## VIT_17s0000g08520 – Pantothenate kinase 2, Vitis vinifera [F6GSM7]

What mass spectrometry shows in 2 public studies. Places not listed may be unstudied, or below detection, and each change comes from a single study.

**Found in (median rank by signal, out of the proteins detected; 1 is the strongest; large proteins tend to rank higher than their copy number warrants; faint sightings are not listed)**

• young leaf  #1500 of 2400 (1 study)
• leaf (Vitis vinifera with Grapevine red blotch virus)  #1900 of 3000 (1 study)
• leaf  #2000 of 2900 (1 study)

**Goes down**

• post-veraison vs pre-veraison, in berry mesocarp of Niagara Rosada grapevine: 2x (n=3)